# CHLRE_06g272950v5, Uncharacterized protein in Chlamydomonas reinhardtii

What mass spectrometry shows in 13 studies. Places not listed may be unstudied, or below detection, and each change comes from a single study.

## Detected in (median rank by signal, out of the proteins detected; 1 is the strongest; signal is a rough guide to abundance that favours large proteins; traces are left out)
cultured cells [no. 120 of 2600 (11 studies, middle half 110 to 170)]

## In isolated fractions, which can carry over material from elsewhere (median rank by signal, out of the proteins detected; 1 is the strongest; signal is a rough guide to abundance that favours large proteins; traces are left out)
cultured cells, nucleus [no. 53 of 460 (1 study)]
cultured cells, thylakoids [no. 140 of 2200 (1 study)]

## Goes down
Chlamydomonas reinhardtii CC-4349 cells grown photoautotrophically | very low CO2 (24 h) vs high CO2, in wild type | 1.6x (n=6)